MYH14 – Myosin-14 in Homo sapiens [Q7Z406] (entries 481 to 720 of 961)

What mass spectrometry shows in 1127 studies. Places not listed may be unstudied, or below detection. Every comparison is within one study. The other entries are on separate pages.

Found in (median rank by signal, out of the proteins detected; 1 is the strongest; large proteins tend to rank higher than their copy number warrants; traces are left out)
OMM2.5 cells	#1400 of 3400 (1 study)
induced regulatory T cells	#1400 of 3500 (1 study)
embryonic stem cells	#2100 of 8100 (4 studies, 1400 to 3500)
BT-20 cells	#1800 of 6000 (2 studies, 1400 to 2300)
HMEC-1 cells	#1400 of 3300 (1 study)
RKO cells	#1800 of 5600 (8 studies, middle half 1100 to 2000)
PC-3 cells	#1800 of 5800 (10 studies, middle half 1400 to 2700)
astrocytes (Homo sapiens with Human immunodeficiency virus 1 with Severe acute respiratory syndrome coronavirus 2)	#1800 of 5600 (1 study)
A549-ACE2 cells (Homo sapiens with Severe acute respiratory syndrome coronavirus 2)	#1800 of 5700 (3 studies, 850 to 2200)
THP-1 macrophages	#1800 of 5500 (3 studies, 460 to 2500)
HEK293 cells	#1900 of 6400 (35 studies, middle half 1100 to 2700)
HPDE cells	#1200 of 2500 (1 study)
NB4 cells	#1900 of 6000 (1 study)
articular chondrocytes	#2100 of 7200 (1 study)
LGG275 astrocytoma cells	#1800 of 5300 (1 study)
SQ20B cells	#1400 of 3200 (1 study)
HFFF-TERT fibroblasts (Homo sapiens with Human betaherpesvirus 5)	#2200 of 7800 (1 study)
LS174T cells	#1700 of 4700 (2 studies, 470 to 2900)
ACHN cells	#1500 of 3400 (1 study)
BxPC-3 cells	#1300 of 2800 (4 studies, 180 to 1400)
OECM-1 cells	#2000 of 6700 (1 study)
low-density neutrophils	#1400 of 3200 (1 study)
paraganglioma	#1500 of 3500 (1 study)
epidermis of skin equivalent	#1500 of 3700 (1 study)
THP-1 cells	#1800 of 4800 (9 studies, middle half 510 to 2600)
blastocyst	#1900 of 5800 (1 study)
iPSC-derived neural stem cells (Homo sapiens with Dengue virus)	#980 of 1500 (1 study)
bone marrow mesenchymal stem cells	#1600 of 4000 (3 studies, 810 to 3300)
iPSC-derived neural stem cells	#990 of 1500 (1 study)
ML-2 cells	#2000 of 5800 (1 study)
A549 cells (Homo sapiens with Human adenovirus C serotype 5)	#1900 of 5600 (1 study)
brain organoids (Homo sapiens with Oropouche virus)	#1900 of 5200 (1 study)
macrophages	#1600 of 3600 (2 studies, 900 to 2200)
SW620 cells	#2200 of 7300 (2 studies, 700 to 3800)
HepG2 cells	#2000 of 6000 (20 studies, middle half 1200 to 2600)
bronchial epithelial cells (Homo sapiens with Severe acute respiratory syndrome coronavirus 2)	#1900 of 5400 (1 study)
RS4;11 cells	#2000 of 5800 (1 study)
QBI-293 cells	#2200 of 7000 (1 study)
T cells	#1700 of 4100 (2 studies, 1300 to 2200)
monocyte-derived dendritic cells	#1200 of 2100 (1 study)
iPSC-derived neural stem cells (Homo sapiens with Zika virus)	#1000 of 1500 (1 study)
A549-ACE2 cells	#2000 of 5700 (3 studies, 1200 to 2100)
hESC-derived organoids	#2300 of 7200 (1 study)
MKL-1 cells (Homo sapiens with Merkel cell polyomavirus)	#1700 of 3900 (1 study)
SK-HEP-1 cells	#1600 of 3600 (1 study)
cerebral organoids	#2000 of 5400 (9 studies, middle half 1500 to 2300)
melanoma tumor	#1400 of 2700 (1 study)
1321N1 cells	#2800 of 11000 (1 study)
U251 cells	#2200 of 6600 (2 studies, 900 to 3600)
MM.1S cells	#2100 of 5900 (5 studies, 660 to 5100)
A2780 cells	#2400 of 7300 (3 studies, 1400 to 2500)
iris	#1500 of 2800 (1 study)
H4 cells	#2000 of 5100 (1 study)
HT-1080 cells	#2300 of 6600 (4 studies, 150 to 2900)
ReN-derived astrocytes	#1400 of 2300 (1 study)
JJN-3 cells	#2600 of 8400 (1 study)
A549-ACE2 cells (Homo sapiens with Severe acute respiratory syndrome-related coronavirus)	#2100 of 5700 (1 study)
neuroblastoma cells	#1800 of 3800 (1 study)
PEO1 cells	#2300 of 6300 (1 study)
SD-1 cells	#2200 of 5700 (1 study)
EGI-1 cells	#2200 of 5800 (1 study)
oral squamous cell carcinoma tissue	#1200 of 1700 (1 study)
EBC-1 cells	#2400 of 7100 (1 study)
glomeruli	#1800 of 3800 (2 studies, 1100 to 2500)
induced pluripotent stem cells	#2500 of 7800 (11 studies, middle half 1800 to 3700)
NIH:OVCAR-3 cells	#2000 of 4900 (1 study)
JHOC-5 cells	#2100 of 5100 (1 study)
RD cells	#2600 of 7700 (2 studies, 1700 to 3400)
PANC-1 cells	#2100 of 5300 (7 studies, 220 to 4000)
dentate gyrus	#2100 of 4900 (1 study)
T-REx-293 cells	#2500 of 7100 (2 studies, 2400 to 2600)
VL-17A cells	#2300 of 6100 (1 study)
stem cell-derived cardiomyocyte aggregates	#1900 of 4000 (1 study)
glioma stem cells	#2500 of 7000 (1 study)
A375 cells	#2300 of 5900 (12 studies, middle half 1100 to 3500)
ChiPS4 cells	#1900 of 3900 (1 study)
EOL-1 cells	#2300 of 5900 (1 study)
medulloblastoma	#2600 of 7700 (2 studies, 1800 to 3500)
microglia	#2600 of 7200 (1 study)
adrenal gland	#2400 of 6300 (3 studies, 110 to 4000)
SKM-1 cells	#2400 of 6000 (1 study)
U1 cells (Homo sapiens with Human immunodeficiency virus 1)	#2500 of 6400 (1 study)
diffuse intrinsic pontine glioma cells	#1800 of 3300 (1 study)
SW480 cells	#2600 of 6900 (7 studies, 700 to 3600)
embryoid bodies	#2600 of 7200 (1 study)
sensorimotor cortex	#1800 of 3200 (1 study)
HL-60 cells	#2400 of 5700 (3 studies, 650 to 2500)
monocyte-derived mature dendritic cells	#2000 of 3900 (1 study)
KURAMOCHI cells	#2300 of 5100 (1 study)
hTERT RPE-1 cells	#2100 of 4200 (2 studies, 220 to 4000)
CHLA-266 cells	#1700 of 2700 (1 study)
testis	#2000 of 3900 (2 studies, 260 to 3800)
muscle-tendon tissue	#1800 of 3000 (1 study)
OCI-AML2 cells	#2600 of 6100 (1 study)
H9 embryonic stem cells	#2200 of 4600 (1 study)
U-937 cells	#2600 of 6100 (2 studies, 2100 to 3100)
middle temporal gyrus	#1900 of 3200 (1 study)
ME-1 cells	#2600 of 5800 (1 study)
A375R cells	#2500 of 5600 (1 study)
cardiac microtissues	#1800 of 2800 (1 study)
H4 neuroglioma cells	#2000 of 3500 (1 study)
K562 cells	#2600 of 6000 (8 studies, middle half 2300 to 3000)
BeWo b30 cells	#2200 of 4000 (1 study)
Patu-T cells	#1800 of 2800 (1 study)
iPSC-derived neural cells	#3100 of 8300 (1 study)
OCI-AML3 cells	#2700 of 6000 (1 study)
dorsolateral prefrontal cortex	#1800 of 2800 (1 study)
KG-1a cells	#2700 of 6000 (1 study)
CCRF-CEM cells	#2100 of 3600 (1 study)
osteoblasts	#2900 of 7100 (1 study)
RH36 cells	#2300 of 4300 (1 study)
HK-2 cells	#2400 of 4600 (2 studies, 2300 to 2600)
iPSC-derived endothelial cells	#2900 of 6700 (1 study)
PL-21 cells	#2700 of 5700 (1 study)
Expi293F cells	#2100 of 3400 (1 study)
ES-2 cells	#2500 of 4800 (1 study)
teratoma	#2100 of 3400 (1 study)
bone marrow plasma cells	#1900 of 2800 (1 study)
HK-2 cells (Homo sapiens with Severe acute respiratory syndrome coronavirus 2)	#2400 of 4300 (1 study)
OV81.2 cells	#3100 of 7200 (1 study)
pluripotent stem cells	#2800 of 5600 (1 study)
NT2-D1 cells	#2600 of 4800 (1 study)
Flp-In T-REx 293 cells	#3400 of 8300 (1 study)
OE19 cells	#2100 of 3200 (1 study)
neuroepithelial stem cells	#2100 of 3200 (1 study)
PLB-985 cells	#2900 of 5900 (1 study)
N/TERT-1 keratinocytes	#3200 of 6900 (1 study)
SET-2 cells	#3000 of 5900 (1 study)
pericytes	#3100 of 6500 (1 study)
medulloblastoma tumor	#3600 of 8300 (1 study)
SIG-M5 cells	#3000 of 5800 (1 study)
KG-1 cells	#3000 of 6000 (1 study)
2-cell embryo	#3100 of 6100 (1 study)
CD34+ hematopoietic stem/progenitor cells	#3300 of 7000 (1 study)
C-28/I2 cells	#2500 of 3800 (1 study)
TEX cells	#3300 of 6800 (1 study)
giant cell tumor of bone cells	#3400 of 7000 (1 study)
JeKo-1 cells	#3000 of 5500 (1 study)
Mono-Mac-6 cells	#3100 of 6000 (1 study)
lymphoma cell lines	#3900 of 9100 (1 study)
IGROV1 cells	#2900 of 5200 (1 study)
germinal vesicle oocytes	#3200 of 6000 (1 study)
HCT-15 cells	#3100 of 5900 (2 studies, 2300 to 4000)
pericytes (Homo sapiens with Human immunodeficiency virus 1 with Severe acute respiratory syndrome coronavirus 2)	#3300 of 6500 (1 study)
LM3 cells	#3000 of 5300 (1 study)
foreskin fibroblasts	#3500 of 7200 (1 study)
RPMI 8226 cells	#2900 of 4900 (1 study)
NCI-H929 cells	#3900 of 8500 (1 study)
intermediate monocytes	#2700 of 4100 (1 study)
DU145 cells	#3300 of 6200 (2 studies, 3100 to 3500)
HEL92.1.7 cells	#3200 of 5800 (1 study)
pericytes (Homo sapiens with Severe acute respiratory syndrome coronavirus 2)	#3400 of 6500 (1 study)
osteosarcoma cells	#3600 of 7100 (1 study)
A-498 cells	#3700 of 7400 (1 study)
UT-7 cells	#3500 of 5900 (1 study)
SCaBER cells	#3400 of 5400 (1 study)
SK-MEL-239 cells	#3200 of 4700 (1 study)
UM-UC-3 cells	#3500 of 5200 (1 study)
OV231 cells	#4200 of 7200 (1 study)
induced neurons	#4300 of 7600 (3 studies, 2500 to 5300)
HAP1 cells	#4200 of 7200 (4 studies, 2500 to 5900)
MM6 cells	#3800 of 5900 (1 study)
PSN1 cells	#4800 of 8900 (1 study)
MFM223 and MDA-MB-231 cells	#4300 of 6900 (1 study)
HMC3 cells	#4600 of 8200 (1 study)
tumor pericytes	#3900 of 5600 (1 study)
HEK293 Flp-In cells	#4800 of 8400 (1 study)
iPSC-derived midbrain dopaminergic neurons	#4500 of 6800 (2 studies, 4100 to 4800)
GSC456 glioblastoma stem cells	#4700 of 7000 (1 study)
iPSC-derived midbrain progenitor cells	#4600 of 6700 (1 study)
ARPE-19 cells	#5700 of 8300 (1 study)
Merkel cell carcinoma xenograft tumor (Homo sapiens with Mus musculus)	#6500 of 11000 (1 study)

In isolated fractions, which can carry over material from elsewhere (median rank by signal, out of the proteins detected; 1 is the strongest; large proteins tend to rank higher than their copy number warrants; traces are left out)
retinal pigment epithelium, mitochondria-enriched fraction	#23 of 4100 (1 study)
K562 cells, lysosomal insoluble fraction	#45 of 3600 (1 study)
dermal fibroblasts, extracellular matrix	#39 of 1400 (1 study)
liver, RIPA-insoluble fraction	#45 of 1600 (1 study)
Caco-2 cells, membranes	#74 of 2600 (1 study)
MCF-12F cells, mitochondria	#75 of 2100 (1 study)
spinal cord, synaptoneurosomes	#120 of 5500 (1 study)
gastric mucus, mucus	#53 of 970 (1 study)
DiFi cells, extracellular nanoparticles	#63 of 1300 (1 study)
COLO 205 cells, extracellular vesicles	#85 of 2100 (1 study)
nasal epithelial cells, mucus	#120 of 4000 (1 study)
MDA-MB-231 cells, mitochondria	#97 of 2100 (1 study)
iPSC-derived cardiac fibroblast matrix, decellularized extracellular matrix	#170 of 5700 (1 study)
keratinocytes, integrin adhesion complexes	#84 of 1500 (1 study)
bronchial epithelial cells, mucus	#150 of 4000 (1 study)
AGS cells, extracellular vesicles	#90 of 1400 (1 study)
glioblastoma cells, mitochondria-associated membranes	#210 of 7500 (1 study)
skin, soluble ECM extract	#65 of 700 (1 study)
MCF7 cells, membrane and organelle fraction	#110 of 1800 (1 study)
brain microvascular endothelial cells, extracellular vesicles	#140 of 2900 (1 study)
lung scaffold, decellularized extracellular matrix	#61 of 480 (1 study)
16HBE14o- cells, microvesicles	#210 of 3800 (1 study)
AGS cells, extracellular vesicles (Homo sapiens with Helicobacter pylori)	#140 of 1600 (1 study)
Huh7 cells, nucleus	#230 of 4200 (1 study)
PC-3 cells, extracellular vesicles	#210 of 3600 (1 study)
cerebral cortex, synaptoneurosomes	#260 of 5400 (1 study)
T cells, extracellular vesicles	#92 of 560 (1 study)
Caco-2 cells, extracellular vesicles	#160 of 1700 (1 study)
blood plasma, extracellular vesicles	#200 of 2500 (3 studies, 44 to 460)
kidney tubulointerstitium, extracellular matrix-enriched fraction	#160 of 1500 (1 study)
OE21 cells, culture medium	#150 of 1200 (1 study)
Capan-2 cells, culture medium	#100 of 560 (1 study)
trophectoderm stem cells, nanovesicles	#200 of 2100 (1 study)
MRC-5 cells, membranes	#200 of 1800 (2 studies, 68 to 340)
myoblasts, membranes	#280 of 3000 (1 study)
HUVEC, extracellular matrix deposit	#220 of 1700 (1 study)
HT-29 cells, extracellular vesicles	#260 of 2300 (1 study)
Huh7 cells, cytoplasm	#410 of 5700 (1 study)
liver, low-speed pellet	#330 of 3600 (1 study)
16HBE14o- cells, microvesicles (Homo sapiens with Mycobacteroides abscessus)	#380 of 4500 (1 study)
MCF-7 cells, extracellular vesicles	#280 of 2400 (2 studies, 27 to 530)
neutrophils, cytosol	#220 of 1500 (1 study)
amniotic fluid, extracellular vesicles	#370 of 4100 (2 studies, 260 to 470)
HBEC34-KT cells, culture medium	#430 of 5000 (1 study)
brain white matter, myelin	#410 of 4600 (1 study)
T47D cells, mitochondria	#280 of 2100 (1 study)
pancreatic cancer cell lines, nucleus	#320 of 2800 (1 study)
hippocampus, RIPA buffer extract	#400 of 4200 (1 study)
breast, extracellular matrix	#150 of 540 (1 study)
NCCIT cells, membranes	#370 of 3400 (1 study)
HCT116 cells, membranes	#310 of 2400 (1 study)
hippocampus, lysis buffer extract	#430 of 4300 (1 study)
fibroblasts, cytosol	#520 of 6100 (1 study)
MCF7 cells, cytosol	#190 of 810 (1 study)
16HBE14o- cells, extracellular vesicles	#230 of 1200 (1 study)
middle frontal gyrus, membranes	#280 of 1700 (1 study)
fibroblasts, cytosol (Homo sapiens with Murine respirovirus)	#540 of 5900 (1 study)
RL95-2 cells, extracellular vesicles	#270 of 1400 (1 study)
omentum, extracellular matrix	#200 of 730 (1 study)
K562 cells, lysosomes	#460 of 3700 (1 study)
pancreatic cancer cell lines, cell surface	#460 of 3600 (1 study)
bone marrow, extracellular vesicles	#240 of 950 (1 study)
HT-1197 cells, amyloid fraction	#310 of 1500 (1 study)
naive pluripotent stem cells, chromatin	#600 of 5600 (1 study)
ASC52telo cells, extracellular vesicles	#490 of 3700 (1 study)
glomerulus, extracellular matrix-enriched fraction	#280 of 1100 (1 study)
HaCaT cells, culture medium	#300 of 1300 (1 study)
RT4 cells, amyloid fraction	#320 of 1300 (1 study)